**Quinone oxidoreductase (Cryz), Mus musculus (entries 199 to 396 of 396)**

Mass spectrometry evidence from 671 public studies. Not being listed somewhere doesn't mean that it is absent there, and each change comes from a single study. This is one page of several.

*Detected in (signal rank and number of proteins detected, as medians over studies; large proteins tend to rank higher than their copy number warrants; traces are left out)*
- somites — rank 3000 of 7500 (1 study)
- Pfa1 embryonic fibroblasts — rank 1800 of 2800 (1 study)
- prostate — rank 1900 of 3100 (2 studies, 1700 to 2100)
- embryonic cerebral cortex — rank 2700 of 6200 (2 studies, 2600 to 2800)
- paw skin — rank 2900 of 6900 (2 studies, 2600 to 3100)
- Y1 cells — rank 2000 of 3400 (1 study)
- blastocyst — rank 2300 of 4400 (3 studies, 1100 to 2700)
- bone marrow — rank 3100 of 7600 (2 studies, 2200 to 3900)
- intestine — rank 3100 of 7800 (2 studies, 2300 to 3900)
- granulosa cells — rank 2000 of 3200 (1 study)
- NSC-34 cells — rank 2800 of 6300 (1 study)
- forebrain excitatory neurons — rank 2400 of 4700 (1 study)
- immortalized macrophages — rank 2500 of 4900 (1 study)
- MII oocytes — rank 2600 of 5200 (3 studies, 1500 to 2900)
- B cells — rank 3100 of 7500 (1 study)
- late 2-cell embryo — rank 2600 of 5200 (2 studies, 2500 to 2800)
- primary myoblasts — rank 2800 of 6000 (1 study)
- late 1-cell embryo — rank 2700 of 5200 (2 studies, 2500 to 2800)
- macrophages — rank 2700 of 5500 (2 studies, 2200 to 3300)
- lung tumor — rank 2800 of 5500 (1 study)
- MIN6 cells — rank 2800 of 5600 (2 studies, 1300 to 4300)
- lymph node T cells — rank 3100 of 7000 (1 study)
- thymus — rank 3300 of 7900 (2 studies, 3000 to 3600)
- cardiac outflow tract — rank 3000 of 6200 (1 study)
- Neuro-2a cells — rank 3300 of 7200 (2 studies, 2100 to 4400)
- forepaw — rank 2300 of 3500 (1 study)
- bone marrow-derived macrophages — rank 3100 of 6200 (7 studies, 2100 to 3900)
- Th2 cells — rank 3300 of 7200 (2 studies, 2800 to 3800)
- J774A.1 cells — rank 3100 of 5900 (1 study)
- back skin — rank 2400 of 3600 (1 study)
- fibroblasts — rank 3200 of 6400 (2 studies, 2900 to 3500)
- γδT17 cells — rank 3200 of 6100 (1 study)
- pancreatic cancer organoids — rank 3000 of 5100 (1 study)
- T cells — rank 3700 of 7400 (1 study)
- leukemia stem cells — rank 3300 of 6100 (2 studies, 2500 to 4100)
- CD4+ T cells — rank 3500 of 6700 (4 studies, 2800 to 4500)
- alveolar macrophages — rank 2800 of 4000 (1 study)
- hematopoietic progenitor cells — rank 3600 of 6600 (1 study)
- intestinal crypts — rank 2800 of 4100 (1 study)
- BMA3.1A7 cells — rank 3300 of 5500 (1 study)
- intestinal epithelial cells — rank 3800 of 7300 (1 study)
- blood progenitor cells — rank 4200 of 8300 (1 study)
- cytotoxic T cells — rank 3800 of 6800 (3 studies, 3600 to 4100)
- hippocampal graft (Homo sapiens with Mus musculus) — rank 4100 of 7600 (1 study)
- Th17 cells — rank 3700 of 6000 (1 study)
- CD8+ T cells — rank 4000 of 7400 (6 studies, 2100 to 4300)
- small intestine — rank 3800 of 6000 (2 studies, 3200 to 4400)
- preosteoclasts — rank 3700 of 5600 (1 study)
- mammary xenograft tumor (Homo sapiens with Mus musculus) — rank 5100 of 8100 (1 study)

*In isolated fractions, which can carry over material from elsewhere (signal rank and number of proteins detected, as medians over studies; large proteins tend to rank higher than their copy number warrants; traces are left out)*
- kidney, nuclear extract — rank 130 of 7200 (1 study)
- kidney, mitochondria — rank 160 of 1100 (2 studies, 140 to 170)
- kidney, extracted fraction — rank 230 of 2300 (1 study)
- liver, cytoplasm — rank 420 of 6600 (1 study)
- liver, post-nuclear supernatant — rank 350 of 3800 (1 study)
- liver, nuclear extract — rank 490 of 6500 (1 study)
- liver, extracellular vesicles — rank 260 of 1400 (1 study)
- bone marrow neutrophils, neutrophil extracellular traps (Mus musculus with SFTS virus) — rank 510 of 4200 (1 study)
- MIN6 cells, culture medium — rank 270 of 1100 (1 study)
- kidney tubular epithelial cells, mitochondria — rank 310 of 1400 (1 study)
- liver, membranes — rank 520 of 3500 (1 study)
- liver, mitochondria — rank 450 of 2400 (3 studies, 40 to 600)
- brain microvessels, microvascular fragments — rank 900 of 9100 (1 study)
- brain, synaptic vesicles — rank 530 of 3100 (1 study)
- hepatocytes, culture medium — rank 400 of 1400 (1 study)
- MC38 cells, culture medium — rank 450 of 1800 (1 study)
- heart, mitochondria — rank 590 of 3000 (1 study)
- heart left ventricle, soluble fraction — rank 900 of 5500 (1 study)
- retina, membranes — rank 800 of 4200 (1 study)
- RAW264.7 cells, phagosomes — rank 650 of 2800 (1 study)
- striatum, synaptosomes — rank 1200 of 7800 (1 study)
- iKras PDAC cells, OOPS organic phase — rank 730 of 2800 (1 study)
- gastrocnemius muscle, soluble fraction — rank 960 of 4300 (1 study)
- astrocytes, culture medium — rank 890 of 3400 (1 study)
- retina outer nuclear layer, outer nuclear layer — rank 870 of 3200 (1 study)
- liver, extracellular matrix — rank 840 of 2800 (1 study)
- C2C12 cells, cytoplasm — rank 1300 of 6900 (1 study)
- cerebral cortex, synaptosomes — rank 1600 of 8100 (1 study)
- hippocampus, cytosol — rank 1500 of 7800 (1 study)
- lung, extracellular vesicles — rank 1100 of 3600 (1 study)
- brown adipose tissue, mitochondria — rank 1200 of 4300 (1 study)
- cerebral cortex, cytosol — rank 1700 of 8200 (1 study)
- hippocampus, synaptosomes — rank 1500 of 6600 (2 studies, 1400 to 1600)
- heart, membranes — rank 1400 of 4900 (1 study)
- bone marrow, cytoplasm — rank 1900 of 8000 (1 study)
- gonadal white adipocytes, culture medium — rank 1800 of 6900 (1 study)
- cerebral cortex, synaptoneurosomes — rank 2200 of 8600 (1 study)
- lung, nuclear extract — rank 2200 of 7400 (1 study)

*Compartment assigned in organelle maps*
- actin-binding proteins — cortical neurons
- cytoplasm — liver

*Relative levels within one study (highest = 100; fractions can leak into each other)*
- kidney mitochondria 100, liver mitochondria 17, brown adipose tissue mitochondria 4, heart mitochondria 4
- kidney 100, liver 40, spleen 37, skeletal muscle 33, down to telencephalon 25
- kidney 100, liver 30, brain 15
- kidney 100, lung 1, spleen 1
- skeletal muscle 100, muscle-tendon junction 88, tendon 39
- microglia 100, BV-2 cells 41, cultured microglia 32
- kidney 100, liver 33, brain 15
- kidney 100, liver 25, gonadal adipose tissue 10, subcutaneous white adipose tissue 9, down to small intestine 1
- dorsal spinal cord 100, sciatic nerve 63, dorsal root ganglion 49, paw skin 45
- fractions of neural stem cells: cytosol 100, whole 44, nucleus 5

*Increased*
- secreted proteins in concentrated culture supernatant of mouse 9091 pancreatic cancer cells | trametinib plus nintedanib (3 days) vs untreated | 3× (n=3)
- secreted proteins in concentrated culture supernatant of mouse 9091 pancreatic cancer cells | trametinib plus nintedanib (7 days) vs untreated | 3.6× (n=3)
- whole aorta of Srf-floxed mice treated with tamoxifen | smooth muscle Srf knockout vs Cre-negative control | 2.3× (n=6)
- B cells purified from lymph nodes of adult C57BL/6 mice | anti-IgM + anti-CD40 + IL-4 (40 h) vs naive | 1.6× (n=3)
- B cells purified from lymph nodes of adult C57BL/6 mice | anti-IgM + IL-4 (40 h) vs naive | 1.8× (n=3)
- brain of C57BL/6J mice | 4 weeks vs 1 week of age | 1.9× (n=9)
- mouse embryonic fibroblasts and early iPSC colonies during reprogramming with Yamanaka factors | day 3 vs day 0 of reprogramming, wild-type | 1.9× (n=3)
- mouse embryonic fibroblasts and early iPSC colonies during reprogramming with Yamanaka factors | day 3 vs day 0 of reprogramming, CYLD-deficient | 1.5× (n=3)
- immortalized mouse embryonic fibroblasts | Clpp knockout plus Lonp1 knockdown vs control | quantified only in CLPP KO + LONP1 KD (n=3)
- immortalized mouse embryonic fibroblasts | Lonp1 siRNA knockdown vs non-targeting siRNA, both in Clpp knockout cells | quantified only in CLPP KO + LONP1 KD (n=3)
- 46C mouse embryonic stem cells | 2i + LIF medium vs serum + LIF medium | 1.8× (n=2)
- heart tissue of mice | heterozygous Chchd10 mutant knock-in vs wild type | 1.6× (n=4)
- kidney of C57BL/6J mice | 4 weeks vs 1 week of age | 2× (n=10)
- whole lenses of postnatal day 1 C57BL/6J mice vs whole lenses of embryonic day 15.5 C57BL/6J mice | postnatal day 1 vs embryonic day 15.5, wild type | 1.7× (n=3)
- whole lenses of postnatal day 30 C57BL/6J mice vs whole lenses of postnatal day 1 C57BL/6J mice | postnatal day 30 vs postnatal day 1, wild type | 1.4× (n=3)
- matrix vesicles isolated from extracellular matrix of MC3T3-E1 mouse osteoblast cultures | day 21 vs day 7 of osteogenic differentiation | 1.6× (n=3)
- SILAC heavy-labelled mouse MIN6 insulinoma cells | lean-mouse adipocyte EVs (SEC) vs vehicle | 1.7× (n=4)
- SILAC heavy-labelled mouse MIN6 insulinoma cells | lean-mouse adipocyte EVs (ultracentrifugation) vs vehicle | 2.1× (n=4)
- SILAC heavy-labelled mouse MIN6 insulinoma cells | obese-mouse adipocyte EVs (ultracentrifugation) vs vehicle | 1.7× (n=4)
- oocyte-like cells (mini-oocytes) induced in culture from mouse embryonic stem cells vs fully grown oocytes collected from ovaries of mice | 4F mini-oocytes (day 21) vs in vivo fully grown oocytes | 2.1× (n=3)
- oocyte-like cells (mini-oocytes) induced in culture from mouse embryonic stem cells vs fully grown oocytes collected from ovaries of mice | 8F mini-oocytes (day 21) vs in vivo fully grown oocytes | 1.5× (n=3)
- mouse NIH-3T3 fibroblasts | valinomycin vs vehicle | 1.7× (n=3)
- pancreatic islets of female mice | beta-cell Vps41 knockout vs floxed control | 1.9× (n=3)
- primary hepatocytes isolated from liver of adult male C57BL/6NTac mice and 2D-cultured vs liver of adult male C57BL/6NTac mice | 24 h 2D culture of primary hepatocytes vs whole liver | 1.8× (n=8)
- prostate tissue of mice | hormone pellet (8 weeks) vs untreated | 2.3× (n=7)
- subcutaneous white adipose tissue of male C57BL/6J mice | cold (5 °C) vs thermoneutral (30 °C), 3 weeks | 1.8× (n=5)

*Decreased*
- primary B cells from mouse lymph nodes | activated vs naive | quantified only in Naive (n=3)
- CD19+ B cells sorted from lymph nodes of adult C57BL/6 mice | LPS and IL-4 (24 h) vs naive | 1.7× (n=3)
- single pre-implantation mouse embryos | FOXO inhibitor vs none, both with L-carnitine under mTOR inhibitor for 5 days | 1.5× (n=5)
- crude mitochondrial fraction from brown adipose tissue of adult mice | cold (6 °C) for 7 days vs thermoneutrality (30 °C) | 1.5× (n=3)
- interscapular brown adipose tissue of mice | high-fat diet vs normal chow diet | 1.5× (n=4)
- primary CD4+ T cells from mice transduced with an empty vector | CD3/CD28 activation for 24 h vs non-stimulated, empty vector | 1.6× (n=4)
- primary CD4+ T cells from mice transduced with an empty vector | CD3/CD28 activation for 48 h vs non-stimulated, empty vector | 1.6× (n=4)
- EpCAM+ colonic epithelial cells sorted from distal colon of C57BL/6 mice | wild-type C. rodentium-attached cells (6 dpi) vs uninfected | 2.3× (n=3)
- EpCAM+ colonic epithelial cells sorted from distal colon of C57BL/6 mice | CRM12 C. rodentium-attached cells (6 dpi) vs uninfected | 2× (n=3)
- mouse embryonic fibroblasts and early iPSC colonies during reprogramming with Yamanaka factors | CYLD-deficient vs wild-type, day 3 of reprogramming | 2.2× (n=3)
- mouse embryonic fibroblasts and early iPSC colonies during reprogramming with Yamanaka factors | CYLD-deficient vs wild-type, day 4 of reprogramming | 2× (n=3)
- mouse embryonic stem cells (E14TG2a) differentiated towards epiblast-like cells | 24 h of epiblast-like cell induction vs untreated | 1.7× (n=4)
- mouse embryonic stem cells (E14TG2a) differentiated towards epiblast-like cells | 48 h of epiblast-like cell induction vs untreated | 2.6× (n=4)
- mouse embryonic stem cells (E14TG2a) differentiated towards epiblast-like cells | 72 h of epiblast-like cell induction vs untreated | 2.1× (n=4)
- mouse E14Tg2a embryonic stem cells | epiblast-like stem cells (72 h) vs 2iL ground state | 1.6× (n=3)
- mouse E14Tg2a embryonic stem cells | CHIR99021 only (PD0325901 withdrawn) for 1 day vs 2iL | 1.6× (n=3)
- epiblast-like cells differentiated for 48 h from mouse J1 embryonic stem cells vs naive mouse J1 embryonic stem cells cultured in 2i/LIF | epiblast-like cells (48 h differentiation) vs naive embryonic stem cells, both wild type | 2.2× (n=3)
- epididymal visceral white adipose tissue of mice | 4 weeks high-fat diet then 4 weeks chow vs 8 weeks regular chow | 1.5× (n=5)
- gastrocnemius muscle of adult male mice | COX10 knockout vs wild type | 1.9× (n=3)
- mouse embryonic stem cell-derived gastruloids | 48 h vs 0 h | 1.6× (n=3)
- mouse embryonic stem cell-derived gastruloids | 72 h vs 0 h | 2.5× (n=3)
- mouse embryonic stem cell-derived gastruloids | 96 h vs 0 h | 2.1× (n=3)
- mouse embryonic stem cell-derived gastruloids | 120 h vs 0 h | 1.5× (n=3)
- hearts of 26-day-old Bud23 fl/fl mice | Bud23 knockout (Mck-Cre) vs Cre-negative littermate control | 1.7× (n=3)
- ultrapure mitochondria isolated from hearts of 17-week-old mice | Ssbp1 knockout vs control | 1.4× (n=5)
- heart of young mice | cardiac-specific Cox10 knockout vs wild type | 1.3× (n=5)
- immortalized bone-marrow-derived macrophages from mice | Pam3CSK4 (100 ng/mL, 6 h) vs untreated | 1.8× (n=3)
- immortalized bone-marrow-derived macrophages from mice | extracellular Kdo2-lipid A (1 ng/mL, 24 h) vs untreated | 1.6× (n=3)
- immortalized bone-marrow-derived macrophages from mice | transfected Kdo2-lipid A (1 ng/mL, 24 h) vs untreated | 1.8× (n=3)
- immortalized bone-marrow-derived macrophages from mice | Pam3CSK4 priming then transfected Kdo2-lipid A vs untreated | 1.9× (n=3)
- immortalized bone-marrow-derived macrophages from mice | Pam3CSK4 priming then transfected lipid IVa vs untreated | 2.1× (n=3)
- immortalized mouse macrophages (wild type) | LPS (6 h) vs untreated | 1.8× (n=3)
- immortalized mouse macrophages with CRISPR MARCKS knockout | LPS (24 h) vs untreated, in MARCKS knockout cells | 2.1× (n=3)
- intestinal epithelial cells isolated from the colon of mice | wild-type Citrobacter rodentium infection vs uninfected | 2× (n=2)
- kidney of adult mice | unilateral ureteral obstruction vs sham operation | 3.1× (n=5)
- mitochondria isolated from liver of adult C3H/HeJ mice | DEN-induced tumor vs saline-treated liver | 1.8× (n=8)
- mitochondria isolated from liver of adult C3H/HeJ mice | DEN-induced tumor vs nontumor tissue of DEN-treated mice | 2× (n=9)
- liver of BALB/c nude mice | SEKI melanoma xenograft cachexia vs tumour-free controls, females | 1.5× (n=2)
- liver of male C57BL/6 mice | CCl4 vs olive oil control | 1.6× (n=3)
- liver of LAP-tTA/tetO-MYC mice | MYC-driven hepatocellular carcinoma (MYC on) vs normal liver (MYC off) | 4.7× (n=9)
- mouse embryonic fibroblast (MEF) cells | osmotic stress (sucrose 450 mosm/L, 24 h) vs control medium, both mock transfected | 2.1× (n=5)
- mouse MH22a hepatoma cells | tirapazamine-resistant subline (kept in 5 µM tirapazamine) vs parental line | 1.5× (n=3)
- mouse NIH-3T3 fibroblasts | valinomycin with oleic acid vs valinomycin alone | quantified only in Valinomycin (n=3)
- oocytes isolated from mouse ovaries | postnatal day 5 vs day 2 | 1.7× (n=6)
- soleus muscle of adult male C57BL/6J mice | hypergravity (3 g) vs normal gravity (1 g) | 1.5× (n=5)

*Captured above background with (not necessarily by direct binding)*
- streptavidin pull-downs of TurboID-biotinylated proteins from hippocampus-cortex of adult C57BL/6J mice expressing TurboID in neurons after 5 days of biotin in drinking water | BIN1 isoform 1-TurboID vs cytosolic TurboID proximity labeling | 2.1× (n=9)

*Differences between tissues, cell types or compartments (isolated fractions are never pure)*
- extracellular vesicles from mouse 4T1 breast cancer cells | MoVes vs large EVs | 1.7× lower (n=3)
- Mus musculus | abscess interface vs cortex, 10 days post infection | 11× lower (n=2)
- Mus musculus | dorsal spinal cord vs dorsal root ganglia | 2.1× higher (n=6)
- Mus musculus mitochondria | kidney vs liver | 4.7× higher (n=5)
- Mus musculus | kidney vs brain | 6.6× higher (n=2)
- Mus musculus | kidney vs brain | 6.7× higher (n=2)
- Mus musculus nuclear extract | kidney vs liver, ZT4 | 3.8× higher (n=3)
- Mus musculus nuclear extract | kidney vs liver, ZT7 | 5.8× higher (n=3)
- Mus musculus nuclear extract | kidney vs liver, ZT10 | 2.8× higher (n=3)
- Mus musculus | abscess vs cortex, 4 days post infection | 3.3× lower (n=3)
- Mus musculus | abscess vs cortex, 10 days post infection | 15× lower (n=2)
- Mus musculus mitochondria | liver vs heart | 4× higher (n=5)
- Mus musculus | liver vs kidney | 2.4× lower (n=4)
- Mus musculus | liver vs brain | 2× higher (n=2)
- Mus musculus | liver vs brain | 2.2× higher (n=2)
- Mus musculus | lung vs kidney | 970× lower (n=3)
- Mus musculus membranes | lung vs liver | 13× lower (n=3)
- Mus musculus nuclear extract | lung vs liver, ZT7 | 3.9× lower (n=3)
- Mus musculus nuclear extract | lung vs liver, ZT10 | 14× lower (n=3)
- mouse neural stem cells | nucleus vs whole cell input | 8.6× lower (n=4)
- mouse neural stem cells | nucleus vs cytosol | 20× lower (n=4)
- Mus musculus | pDC vs cDC1 | 2.5× lower (n=4)
- Mus musculus | pDC vs cDC2 | 2.8× lower (n=4)
- Mus musculus | podocytes vs endothelial cells | 1.5× higher (n=5)
- Mus musculus | outer nuclear layer vs photoreceptor segments, in control mice | 1.6× higher (n=6)
- soleus muscle of mice, dissected into parts | tendon vs central muscle | 2.6× lower (n=4)
- soleus muscle of mice, dissected into parts | tendon vs muscle-tendon junction | 2.4× lower (n=4)